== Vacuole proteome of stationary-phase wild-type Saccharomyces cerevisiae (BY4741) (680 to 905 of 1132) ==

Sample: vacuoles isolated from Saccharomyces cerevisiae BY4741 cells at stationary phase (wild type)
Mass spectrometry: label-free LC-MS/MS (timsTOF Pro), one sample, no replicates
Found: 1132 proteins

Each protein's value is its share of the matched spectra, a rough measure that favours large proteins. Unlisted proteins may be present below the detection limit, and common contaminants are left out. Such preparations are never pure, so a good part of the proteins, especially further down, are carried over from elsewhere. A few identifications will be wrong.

RPL16A: 0.041%, known location: cytoplasm
JEM1: 0.041%, known location: endoplasmic reticulum and nucleus
GET3: 0.041%, known location: cytoplasm and endoplasmic reticulum
NDI1: 0.041%, known location: mitochondrion
DSC3: 0.041%, known location: endoplasmic reticulum
SAC6: 0.041%
PMI40: 0.041%, known location: cytoplasm
NIF3: 0.041%, known location: mitochondrion
SNX3: 0.041%, known location: cytoplasm and Golgi
VTI1: 0.041%, known location: prevacuolar compartment membrane and Golgi
YBR241C: 0.041%, known location: vacuole
CPR3: 0.041%, known location: mitochondrion
FSH1: 0.041%, known location: cytoplasm and nucleus
SEC72: 0.041%, known location: cytoplasm
RLP7: 0.041%, known location: nucleus and nucleolus
MVD1: 0.041%
LST4: 0.041%
MRP1: 0.041%, known location: mitochondrion
UBP6: 0.041%
SBA1: 0.041%
NEW1: 0.041%, known location: cytoplasm and nucleus
YSP3: 0.041%
NVJ1: 0.041%, known location: nucleus
NDC1: 0.041%, known location: nucleus and nuclear pore complex
YCP4: 0.041%, known location: cytoplasm and membrane raft
CDC10: 0.041%, known location: membrane and bud neck
CSC1: 0.041%, known location: membrane
ARO3: 0.041%
SEC12: 0.041%, known location: endoplasmic reticulum and Golgi
MIR1: 0.041%, known location: mitochondrion
MAM3: 0.041%, known location: vacuole
HSV2: 0.041%, known location: endosome membrane and prevacuolar compartment membrane
RPS7A: 0.041%, known location: cytoplasm and nucleus
NUP57: 0.041%, known location: nucleus and nuclear pore complex
DRS2: 0.041%, known location: Golgi and endosome membrane
ERG2: 0.041%, known location: endoplasmic reticulum
PHO86: 0.041%, known location: membrane
HXT4: 0.041%, known location: cell membrane
GOS1: 0.041%, known location: Golgi
ASN1: 0.041%
SLM4: 0.041%, known location: vacuole
IDH2: 0.041%, known location: mitochondrion
RPL18B: 0.041%, known location: cytoplasm
CAR1: 0.041%
HRI1: 0.041%, known location: cytoplasm and nucleus
CKA1: 0.041%
BMH2: 0.041%, known location: cytoplasm and nucleus
SHS1: 0.041%, known location: membrane and bud neck
ZTA1: 0.041%
PRO2: 0.041%
AST2: 0.041%
YMR099C: 0.041%
SEC21: 0.041%, known location: cytoplasm and Golgi
ALD5: 0.041%, known location: mitochondrion
TPO1: 0.041%, known location: cell membrane
PCT1: 0.041%, known location: membrane
SNF7: 0.041%, known location: cytoplasm and endosome membrane
TAO3: 0.041%
TPK1: 0.041%, known location: cytoplasm and nucleus
NUP133: 0.041%, known location: nucleus and nuclear pore complex
GSY2: 0.041%, known location: cytoplasm and cytosol
SEC31: 0.034%, known location: cytoplasmic vesicle and copii-coated vesicle membrane
UTH1: 0.034%, known location: mitochondrion and secreted
YML018C: 0.034%, known location: vacuole
TAF14: 0.034%, known location: nucleus
ERG28: 0.034%, known location: endoplasmic reticulum
NPL4: 0.034%, known location: cytoplasm and perinuclear region
DUF1: 0.034%, known location: cytoplasm
TIM44: 0.034%, known location: mitochondrion
EFB1: 0.034%
RPS10A: 0.034%, known location: cytoplasm
RPL32: 0.034%, known location: cytoplasm
SPC2: 0.034%, known location: endoplasmic reticulum
BAT2: 0.034%, known location: cytoplasm
OLA1: 0.034%, known location: cytoplasm
ATG26: 0.034%, known location: cytoplasm and membrane
TYS1: 0.034%, known location: cytoplasm and nucleus
YLR179C: 0.034%
TIF6: 0.034%, known location: cytoplasm and nucleus
NPC2: 0.034%, known location: vacuole
CAP2: 0.034%, known location: cytoplasm and cytoskeleton
SPT6: 0.034%, known location: nucleus and chromosome
PMT4: 0.034%, known location: endoplasmic reticulum
CYT1: 0.034%, known location: mitochondrion
SSM4: 0.034%, known location: endoplasmic reticulum and nucleus
FOL2: 0.034%
SMC1: 0.034%, known location: nucleus and chromosome
FOX2: 0.034%, known location: peroxisome
COT1: 0.034%, known location: vacuole
KRE33: 0.034%, known location: nucleus and nucleolus
GET1: 0.034%, known location: endoplasmic reticulum and Golgi
RPN3: 0.034%
ERV29: 0.034%, known location: endoplasmic reticulum
TPO3: 0.034%, known location: cell membrane
RPN9: 0.034%
RPB2: 0.034%, known location: nucleus
RPS21B: 0.034%, known location: cytoplasm
RPS0B: 0.034%, known location: cytoplasm
FCY1: 0.034%, known location: cytoplasm and nucleus
YRA1: 0.034%, known location: nucleus
RPD3: 0.034%, known location: cytoplasm and nucleus
YPT35: 0.034%, known location: endosome membrane and vacuole
YDR415C: 0.034%
YML020W: 0.034%
CYC7: 0.034%, known location: mitochondrion
ATP7: 0.034%, known location: mitochondrion
ENT3: 0.034%, known location: cytoplasm and Golgi
ZWF1: 0.034%
ADH6: 0.034%, known location: cytoplasm and nucleus
YDR338C: 0.034%, known location: membrane
GPP1: 0.034%, known location: cytoplasm and nucleus
AVT1: 0.034%, known location: vacuole
LIA1: 0.034%, known location: cytoplasm and nucleus
SFT2: 0.034%, known location: Golgi
SEC28: 0.034%, known location: cytoplasm and Golgi
SRP101: 0.034%, known location: endoplasmic reticulum
ILV1: 0.034%, known location: mitochondrion
SEC39: 0.034%, known location: endoplasmic reticulum
CPR6: 0.034%, known location: cytoplasm
PHM7: 0.034%, known location: cell membrane
VAM7: 0.034%, known location: vacuole
FRE8: 0.034%, known location: membrane
NQM1: 0.034%
RIP1: 0.034%, known location: mitochondrion
SPC3: 0.034%, known location: endoplasmic reticulum
ARF3: 0.034%, known location: Golgi
ERG7: 0.034%, known location: lipid droplet and endoplasmic reticulum
YHR020W: 0.034%
TUB2: 0.034%, known location: cytoplasm and cytoskeleton
KIN1: 0.034%, known location: cytoplasm and cell membrane
PDR17: 0.034%, known location: cytoplasm and microsome
PIB2: 0.034%, known location: vacuole
DCK1: 0.034%, known location: cytoplasm and mitochondrion
DLD1: 0.034%, known location: mitochondrion
GPI13: 0.034%, known location: endoplasmic reticulum
MLS1: 0.034%, known location: peroxisome
PMT6: 0.034%, known location: endoplasmic reticulum
RTT103: 0.034%, known location: nucleus
GRE2: 0.034%, known location: cytoplasm and nucleus
DID2: 0.034%, known location: endosome membrane and endomembrane system
VPS5: 0.034%, known location: cytoplasm and Golgi
ZUO1: 0.034%, known location: cytoplasm
SLA1: 0.034%, known location: nucleus and cell membrane
AKR1: 0.034%, known location: early endosome membrane and Golgi
BNA1: 0.034%, known location: cytoplasm and nucleus
PBN1: 0.034%, known location: endoplasmic reticulum
PST2: 0.034%, known location: secreted
RPC40: 0.034%, known location: nucleus and nucleolus
KRE2: 0.034%, known location: Golgi
SDH2: 0.034%, known location: mitochondrion
SSH4: 0.034%, known location: vacuole and endosome membrane
YMR226C: 0.034%, known location: cytoplasm and nucleus
MAS2: 0.034%, known location: mitochondrion
MAE1: 0.034%, known location: mitochondrion
MBF1: 0.028%, known location: cytoplasm and nucleus
TIM8: 0.028%, known location: mitochondrion
KGD2: 0.028%, known location: mitochondrion
CBF1: 0.028%, known location: nucleus and mitochondrion
RPN5: 0.028%
YET1: 0.028%, known location: endoplasmic reticulum
NUP85: 0.028%, known location: nucleus and nuclear pore complex
LEM3: 0.028%, known location: cell membrane
GRX7: 0.028%
NUP49: 0.028%, known location: nucleus and nuclear pore complex
ARC35: 0.028%, known location: cytoplasm and cytoskeleton
YPT31: 0.028%, known location: Golgi
ATG39: 0.028%, known location: endoplasmic reticulum and preautophagosomal structure membrane
GAR1: 0.028%, known location: nucleus and nucleolus
QCR7: 0.028%, known location: mitochondrion
CLU1: 0.028%, known location: cytoplasm
MXR1: 0.028%
VPS38: 0.028%, known location: Golgi and endosome membrane
YET3: 0.028%, known location: endoplasmic reticulum
NFU1: 0.028%, known location: mitochondrion
FMP16: 0.028%, known location: mitochondrion
GLN1: 0.028%, known location: cytoplasm
SEC11: 0.028%, known location: endoplasmic reticulum
EFR3: 0.028%
TOM40: 0.028%, known location: mitochondrion
MPS3: 0.028%, known location: nucleus and cytoplasm
PTC7: 0.028%, known location: mitochondrion
RVS161: 0.028%, known location: cytoplasm and cytoskeleton
ZRT3: 0.028%, known location: vacuole
NPL6: 0.028%, known location: nucleus
VHC1: 0.028%, known location: vacuole
ARP4: 0.028%, known location: nucleus
TUB1: 0.028%, known location: cytoplasm and cytoskeleton
FMP10: 0.028%, known location: mitochondrion
TPM1: 0.028%, known location: cytoplasm and cytoskeleton
WRS1: 0.028%, known location: cytoplasm
HXT5: 0.028%, known location: membrane
ZPR1: 0.028%, known location: cytoplasm and nucleus
NOG1: 0.028%, known location: nucleus and nucleolus
RGI2: 0.028%, known location: cytoplasm
GNA1: 0.028%
RET2: 0.028%, known location: cytoplasm and Golgi
GGC1: 0.028%, known location: mitochondrion
GLN4: 0.028%
HAS1: 0.028%, known location: nucleus and nucleolus
NBR9: 0.028%, known location: cytoplasm
HEM13: 0.028%, known location: cytoplasm
RPL14A: 0.028%, known location: cytoplasm
COX15: 0.028%, known location: mitochondrion
FAR8: 0.028%, known location: cytoplasm and endoplasmic reticulum
RPB3: 0.028%, known location: nucleus
TMA17: 0.028%, known location: cytoplasm and nucleus
PEX11: 0.028%, known location: peroxisome
ERV41: 0.028%, known location: endoplasmic reticulum and Golgi
CCS1: 0.028%, known location: cytoplasm and mitochondrion
YCL012C: 0.028%
IMD4: 0.028%, known location: cytoplasm
SIN3: 0.028%, known location: nucleus
COX6: 0.028%, known location: mitochondrion
RSR1: 0.028%, known location: cell membrane
POT1: 0.028%, known location: peroxisome and mitochondrion
BFR1: 0.028%
YPR003C: 0.028%, known location: endoplasmic reticulum
ECM21: 0.028%, known location: cytoplasm
PSP2: 0.028%, known location: cytoplasm and p-body
RPT6: 0.028%, known location: cytoplasm and nucleus
VMA8: 0.028%, known location: vacuole
PDX1: 0.028%, known location: mitochondrion
HRD3: 0.028%, known location: endoplasmic reticulum
ERV25: 0.028%, known location: endoplasmic reticulum and Golgi
MCD4: 0.028%, known location: endoplasmic reticulum and Golgi
PTC2: 0.028%, known location: nucleus and cytoplasm